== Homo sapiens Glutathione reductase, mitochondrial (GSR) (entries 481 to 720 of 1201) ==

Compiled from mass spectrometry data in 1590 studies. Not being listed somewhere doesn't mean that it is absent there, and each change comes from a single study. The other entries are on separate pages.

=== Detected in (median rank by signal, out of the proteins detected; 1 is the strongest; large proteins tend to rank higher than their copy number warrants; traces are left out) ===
* Ishikawa cells [rank 900 of 5400 (2 studies, 270 to 1500)]
* bone marrow mesenchymal stromal cells [rank 860 of 4800 (2 studies, 710 to 1000)]
* cultured adipocytes [rank 960 of 6000 (1 study)]
* substantia nigra [rank 710 of 3200 (4 studies, 410 to 1000)]
* RPTEC/TERT1 cells [rank 730 of 3300 (2 studies, 490 to 960)]
* skeletal muscle myotubes [rank 740 of 3400 (2 studies, 610 to 860)]
* HT-1080 cells [rank 890 of 5000 (5 studies, 660 to 1400)]
* iPSC-derived neurons [rank 1000 of 6800 (6 studies, 740 to 2400)]
* DAOY cells [rank 970 of 5900 (2 studies, 790 to 1200)]
* kidney organoids [rank 780 of 3800 (2 studies, 560 to 1000)]
* hepatic progenitor cells [rank 730 of 3400 (1 study)]
* activated CD4+ T cells [rank 740 of 3400 (1 study)]
* GAMG cells [rank 1100 of 7000 (2 studies, 570 to 1600)]
* epidermis [rank 650 of 2600 (1 study)]
* iPSC-derived cardiomyocyte differentiation culture [rank 840 of 4400 (1 study)]
* bronchial epithelial cells (Homo sapiens with Severe acute respiratory syndrome-related coronavirus) [rank 940 of 5400 (1 study)]
* SK-MEL-28 cells [rank 1100 of 7000 (2 studies, 710 to 1400)]
* induced pluripotent stem cells [rank 1100 of 7000 (20 studies, middle half 920 to 1300)]
* HEK293T cells [rank 930 of 5300 (46 studies, middle half 700 to 1200)]
* CCRF-CEM cells [rank 780 of 3600 (1 study)]
* HaCaT cells (Homo sapiens with Human alphaherpesvirus 1) [rank 980 of 5800 (1 study)]
* skull [rank 840 of 4200 (2 studies, 800 to 870)]
* CD8+ CAR-T cells [rank 1000 of 6400 (1 study)]
* SUP-T1 cells [rank 670 of 2700 (2 studies, 540 to 800)]
* patient-derived glioblastoma cells [rank 830 of 4100 (1 study)]
* DKFZ-BT66 cells [rank 980 of 5700 (1 study)]
* NCI-H838 cells [rank 730 of 3100 (1 study)]
* bronchial epithelial cells (Homo sapiens with Severe acute respiratory syndrome coronavirus 2) [rank 950 of 5400 (1 study)]
* left atrial appendage [rank 610 of 2200 (1 study)]
* esophagus [rank 690 of 2800 (6 studies, 450 to 1100)]
* breast [rank 850 of 4200 (4 studies, 760 to 1300)]
* metastatic tumor [rank 600 of 2100 (1 study)]
* bone marrow mesenchymal progenitor cells [rank 770 of 3500 (1 study)]
* small airway [rank 670 of 2600 (1 study)]
* iPSC-derived astrocytes [rank 1100 of 6800 (4 studies, 770 to 1300)]
* pancreatic tumor stroma [rank 580 of 1900 (1 study)]
* iPSC-derived cortical neurons [rank 970 of 5500 (2 studies, 700 to 1200)]
* heart [rank 690 of 2800 (5 studies, 570 to 1000)]
* iPSC-derived cardiomyocytes [rank 900 of 4600 (8 studies, middle half 620 to 1100)]
* H9 embryonic stem cells [rank 890 of 4600 (1 study)]
* LPS141 cells [rank 1100 of 6600 (1 study)]
* SUM159PT cells [rank 990 of 5600 (5 studies, 510 to 4200)]
* prostate tumor xenograft [rank 520 of 1500 (1 study)]
* brainstem organoids [rank 730 of 3000 (1 study)]
* cerebral organoids [rank 980 of 5400 (9 studies, middle half 870 to 1100)]
* iPSC-derived midbrain dopaminergic neurons [rank 1100 of 6800 (2 studies)]
* NCM460 cells [rank 490 of 1300 (1 study)]
* meningioma [rank 540 of 1600 (2 studies, 440 to 640)]
* nasal mucosa [rank 660 of 2400 (2 studies, 560 to 770)]
* tonsil [rank 810 of 3600 (2 studies, 670 to 940)]
* stem cell-derived islets [rank 920 of 4700 (1 study)]
* 293T cells [rank 990 of 5400 (2 studies, 780 to 1200)]
* distal colon [rank 540 of 1600 (1 study)]
* glioblastoma primary cells [rank 760 of 3200 (1 study)]
* AGS cells [rank 990 of 5300 (3 studies, 580 to 1000)]
* skeletal muscle fibers [rank 670 of 2400 (5 studies, 270 to 840)]
* LN-229 cells [rank 730 of 2900 (1 study)]
* carotid atherosclerotic plaque [rank 750 of 3000 (2 studies, 570 to 940)]
* HPDE cells [rank 690 of 2500 (1 study)]
* carotid artery [rank 640 of 2200 (1 study)]
* KGN cells [rank 880 of 4100 (3 studies, 310 to 1400)]
* HFF-1 cells [rank 950 of 4700 (4 studies, 790 to 1100)]
* mural thrombus [rank 580 of 1700 (1 study)]
* BT40 cells [rank 940 of 4600 (1 study)]
* white matter [rank 770 of 3100 (4 studies, 460 to 1400)]
* alveolar type 2 epithelial cells [rank 710 of 2600 (1 study)]
* hepatic stellate cells [rank 1100 of 6400 (1 study)]
* HaCaT cells [rank 700 of 2500 (9 studies, middle half 540 to 1000)]
* mature scar [rank 520 of 1400 (1 study)]
* ERα-CALUX cells [rank 960 of 4700 (1 study)]
* Purkinje cells [rank 820 of 3400 (1 study)]
* proximal colon [rank 550 of 1600 (1 study)]
* vitreous humor [rank 320 of 540 (1 study)]
* HFFF-TERT fibroblasts [rank 1200 of 6900 (2 studies, 1100 to 1200)]
* neural progenitor cells [rank 1100 of 5700 (5 studies, 480 to 1500)]
* MRC-5 cells [rank 850 of 3600 (2 studies, 810 to 880)]
* skin tumor [rank 1100 of 6500 (1 study)]
* iPSC-derived neuronal cells [rank 1200 of 7600 (1 study)]
* lung airway cells [rank 550 of 1500 (1 study)]
* AML cells [rank 1100 of 6000 (3 studies, 1100 to 2000)]
* proximal tubular epithelial cells [rank 1100 of 6400 (1 study)]
* cardiac microtissue [rank 820 of 3300 (1 study)]
* bone marrow stromal cells [rank 760 of 2800 (2 studies, 460 to 1100)]
* CA1 region of hippocampus [rank 1000 of 5300 (1 study)]
* SK-MEL-147 cells [rank 1300 of 8000 (1 study)]
* KG-1a cells [rank 1100 of 6000 (1 study)]
* bone marrow mesenchymal stem cells [rank 910 of 4000 (3 studies, 880 to 1200)]
* mammary xenograft tumor (Homo sapiens with Mus musculus) [rank 1300 of 8100 (1 study)]
* middle temporal gyrus [rank 820 of 3200 (1 study)]
* medulla oblongata [rank 780 of 2900 (1 study)]
* thoracic aorta [rank 1200 of 6800 (1 study)]
* retina [rank 920 of 4100 (2 studies, 640 to 1200)]
* CD34+ bone marrow cells [rank 930 of 4100 (1 study)]
* B-ALL cells [rank 620 of 1800 (1 study)]
* sperm [rank 840 of 3300 (8 studies, middle half 480 to 940)]
* cardiac fibroblasts [rank 820 of 3200 (2 studies, 760 to 890)]
* meninges [rank 770 of 2800 (2 studies, 680 to 850)]
* HFFF-TERT fibroblasts (Homo sapiens with Vaccinia virus) [rank 1200 of 6900 (2 studies, 1100 to 1300)]
* embryonic stem cells [rank 1200 of 7100 (6 studies, 700 to 2200)]
* HCC1937 cells [rank 940 of 4100 (1 study)]
* pleura [rank 1100 of 5500 (1 study)]
* OKF6/TERT1 cells [rank 950 of 4100 (1 study)]
* brain microvascular endothelial cells [rank 1000 of 4900 (5 studies, 910 to 1900)]
* Huh7 xenograft tumor (Homo sapiens with Mus musculus) [rank 980 of 4400 (1 study)]
* sensorimotor cortex [rank 840 of 3200 (1 study)]
* MIA PaCa-2 cells [rank 1100 of 5100 (13 studies, middle half 870 to 1300)]
* head and neck squamous cell carcinoma tumor [rank 1400 of 9200 (1 study)]
* HMy2.C1R cells [rank 1300 of 7700 (1 study)]
* articular chondrocytes [rank 1300 of 7200 (1 study)]
* AMO-1 cells [rank 940 of 3900 (2 studies, 890 to 1000)]
* sonicate fluid [rank 650 of 1900 (2 studies, 400 to 900)]
* blood serum [rank 370 of 600 (4 studies, 340 to 730)]
* ES-2 cells [rank 1000 of 4800 (1 study)]
* iPSC-derived podocytes [rank 880 of 3400 (1 study)]
* H226 cells [rank 850 of 3100 (1 study)]
* brain organoids (Homo sapiens with Oropouche virus) [rank 1100 of 5200 (1 study)]
* testis [rank 940 of 3900 (2 studies, 540 to 1300)]
* heart left ventricle [rank 840 of 3100 (5 studies, 610 to 1700)]
* LP-1 cells [rank 1400 of 8100 (1 study)]
* MCF10A cells [rank 1000 of 4500 (10 studies, middle half 770 to 1300)]
* pluripotent stem cells [rank 1100 of 5600 (1 study)]
* HUVEC-CS cells [rank 1200 of 5900 (1 study)]
* feces [rank 380 of 610 (1 study)]
* PL45 cells [rank 760 of 2500 (1 study)]
* 2102Ep cells [rank 860 of 3200 (1 study)]
* ECRF24 cells [rank 880 of 3300 (1 study)]
* blood plasma [rank 360 of 540 (4 studies, 320 to 480)]
* PEER cells [rank 890 of 3400 (1 study)]
* lymphoma cell lines [rank 1500 of 9100 (1 study)]
* urothelial cells (Homo sapiens with BK polyomavirus) [rank 1300 of 7500 (1 study)]
* SH-SY5Y cells [rank 1300 of 7300 (14 studies, middle half 940 to 1600)]
* hESC-derived organoids [rank 1300 of 7200 (1 study)]
* right atrial appendage [rank 980 of 3900 (1 study)]
* KG-1 cells [rank 1200 of 6000 (1 study)]
* BT-549 cells [rank 1200 of 5900 (4 studies, 750 to 1400)]
* 3D intestinal model [rank 510 of 1100 (1 study)]
* lung alveoli [rank 640 of 1700 (1 study)]
* glomerulus [rank 670 of 1800 (4 studies, 280 to 910)]
* urothelial cells [rank 1400 of 7500 (1 study)]
* entorhinal cortex [rank 1100 of 4800 (1 study)]
* LX-2 cells [rank 1400 of 7300 (2 studies, 1100 to 1600)]
* left ventricle myocardium [rank 830 of 2700 (2 studies, 480 to 1200)]
* Capan-2 cells [rank 780 of 2400 (3 studies, 740 to 810)]
* podocytes [rank 820 of 2700 (2 studies, 640 to 1000)]
* UM-UC-3 cells [rank 1000 of 4100 (2 studies)]
* differentiated neural progenitor cells [rank 1200 of 5900 (1 study)]
* HEK293A cells [rank 1000 of 4400 (1 study)]
* HFFF-TERT fibroblasts (Homo sapiens with Human betaherpesvirus 5) [rank 1300 of 7000 (2 studies, 890 to 1800)]
* luminal progenitor cells [rank 1200 of 5800 (1 study)]
* HFF-1 cells (Homo sapiens with Human betaherpesvirus 5) [rank 1100 of 5100 (1 study)]
* U2OS cells [rank 1100 of 5000 (19 studies, middle half 720 to 1500)]
* HK-2 cells (Homo sapiens with Severe acute respiratory syndrome coronavirus 2) [rank 1100 of 4300 (1 study)]
* RPMI-8226 cells [rank 1300 of 6200 (2 studies, 1100 to 1400)]
* CD4+ CAR-T cells [rank 1200 of 5100 (1 study)]
* BJ-5ta cells [rank 1300 of 6400 (1 study)]
* amygdala [rank 680 of 1700 (1 study)]
* low-grade serous ovarian cancer cells [rank 950 of 3400 (1 study)]
* HMEC-1 cells [rank 940 of 3300 (1 study)]
* MV4-11 cells [rank 1300 of 6300 (6 studies, 890 to 3500)]
* dermal microvascular endothelial cells [rank 1300 of 6700 (2 studies, 1100 to 1600)]
* skin organoid epidermis [rank 1400 of 7100 (1 study)]
* infrarenal aorta [rank 790 of 2300 (1 study)]
* tumor-associated macrophages [rank 1100 of 4700 (2 studies, 1100 to 1200)]
* neurons [rank 1200 of 5800 (1 study)]
* skin [rank 810 of 2400 (12 studies, middle half 360 to 1000)]
* valve interstitial cells [rank 1400 of 7600 (1 study)]
* dental pulp [rank 490 of 870 (1 study)]
* skin fibroblasts [rank 1100 of 4100 (9 studies, middle half 990 to 1100)]
* RC-K8 cells [rank 1500 of 7800 (1 study)]
* N/TERT keratinocytes [rank 1100 of 4700 (1 study)]
* mesenchymal stem cells [rank 1200 of 4800 (4 studies, 840 to 3500)]
* anterior lens capsule [rank 1200 of 5500 (1 study)]
* teratoma [rank 980 of 3400 (1 study)]
* ReN-derived astrocytes [rank 800 of 2300 (1 study)]
* T24 cells [rank 1300 of 6400 (2 studies, 1300 to 1400)]
* oral squamous cell carcinoma [rank 1100 of 4600 (1 study)]
* Burkitt lymphoma tumor [rank 1200 of 4900 (1 study)]
* RPE1 cells [rank 930 of 3000 (5 studies, 700 to 1300)]
* WI-38 cells [rank 840 of 2500 (1 study)]
* iPSC-derived neural cells [rank 1500 of 8300 (1 study)]
* SUIT-2 cells [rank 810 of 2300 (2 studies, 800 to 830)]
* lymphoblastoid cells [rank 1000 of 3600 (2 studies, 950 to 1100)]
* abdominal aorta [rank 420 of 600 (1 study)]
* HEL cells [rank 1300 of 5500 (1 study)]
* SW1990 cells [rank 1400 of 7000 (1 study)]
* organotypic epidermis [rank 1400 of 6700 (1 study)]
* myocardium [rank 910 of 2800 (1 study)]
* anus [rank 870 of 2600 (1 study)]
* iPSC-derived skeletal muscle cells [rank 590 of 1200 (1 study)]
* triple-negative breast cancer cells [rank 820 of 2300 (1 study)]
* myoblasts (Homo sapiens with Zika virus) [rank 990 of 3300 (1 study)]
* HL-60 cells [rank 1100 of 3800 (5 studies, 740 to 1900)]
* HFE cells [rank 710 of 1700 (1 study)]
* temporal lobe [rank 1100 of 3800 (1 study)]
* cancer cell lines [rank 1400 of 6900 (2 studies, 1200 to 1700)]
* AC16 cells [rank 1400 of 6500 (2 studies, 1200 to 1500)]
* hTERT RPE-1 cells [rank 1500 of 7100 (3 studies, 1000 to 1700)]
* SK-BR-3 cells [rank 1300 of 5600 (3 studies, 720 to 2100)]
* SK-N-SH cells (Homo sapiens with West Nile virus) [rank 990 of 3200 (1 study)]
* SK-N-SH cells [rank 1000 of 3300 (1 study)]
* Kasumi-1 cells [rank 1200 of 4500 (3 studies, 990 to 1300)]
* 3D intestinal model (Homo sapiens with Entamoeba histolytica) [rank 620 of 1200 (1 study)]
* Hs68 cells [rank 600 of 1200 (1 study)]
* fibroblasts [rank 1400 of 6800 (5 studies, 930 to 1700)]
* TEX cells [rank 1500 of 6800 (1 study)]
* A375 cells [rank 1300 of 5600 (14 studies, middle half 910 to 1700)]
* double-positive cells [rank 1300 of 5800 (1 study)]
* pluripotent stem cell-derived neurons [rank 1100 of 4100 (1 study)]
* amniotic fluid cells [rank 830 of 2200 (2 studies, 480 to 1200)]
* astrocytes (Homo sapiens with Human immunodeficiency virus 1 with Severe acute respiratory syndrome coronavirus 2) [rank 1300 of 5600 (1 study)]
* bronchoalveolar lavage fluid (Homo sapiens with Severe acute respiratory syndrome coronavirus 2) [rank 480 of 720 (1 study)]
* NCH82 cells [rank 900 of 2600 (1 study)]
* fibroblastic foci [rank 800 of 2000 (2 studies, 620 to 970)]
* SK-N-SH cells (Homo sapiens with Japanese encephalitis virus) [rank 1000 of 3200 (1 study)]
* saliva [rank 510 of 810 (8 studies, middle half 400 to 530)]
* iPSC-derived dopaminergic neurons [rank 1700 of 8800 (1 study)]
* embryoid bodies [rank 1500 of 7200 (1 study)]
* fibroblasts (Homo sapiens with Murine respirovirus) [rank 1500 of 7300 (1 study)]
* MKN45 cells [rank 880 of 2400 (1 study)]
* C1R cells [rank 850 of 2200 (1 study)]
* subcutaneous adipose tissue [rank 1000 of 3100 (4 studies, 840 to 1500)]
* astrocytes [rank 1100 of 4000 (3 studies, 740 to 1600)]
* MDA-MB-231 cells [rank 1200 of 4700 (34 studies, middle half 1100 to 1500)]
* OCI-Ly1 cells [rank 1600 of 7900 (1 study)]
* astrocytes (Homo sapiens with Severe acute respiratory syndrome coronavirus 2) [rank 1400 of 5600 (1 study)]
* embryo [rank 620 of 1200 (1 study)]
* wound fluid [rank 500 of 750 (1 study)]
* foreskin fibroblasts [rank 1000 of 3000 (3 studies, 810 to 1300)]
* MUTZ-3 cells [rank 1200 of 4200 (1 study)]
* neural stem cell spheroids [rank 950 of 2600 (1 study)]
* dermis [rank 920 of 2500 (2 studies, 890 to 960)]
* MKL-1 cells (Homo sapiens with Merkel cell polyomavirus) [rank 1200 of 3900 (1 study)]
* tubulointerstitium [rank 670 of 1300 (1 study)]
* skeletal muscle [rank 860 of 2100 (16 studies, middle half 630 to 1100)]
* dorsolateral prefrontal cortex [rank 990 of 2800 (1 study)]
* iPSC-derived astrocytes (Homo sapiens with JC polyomavirus) [rank 1600 of 7600 (1 study)]
* ARPE-19 cells [rank 1500 of 6600 (2 studies, 1300 to 1700)]
* dermal fibroblasts [rank 1400 of 5300 (10 studies, middle half 1200 to 1600)]
* intestine [rank 910 of 2400 (2 studies, 620 to 1200)]
* HFF-1 cells (Homo sapiens with Monkeypox virus) [rank 1000 of 3000 (1 study)]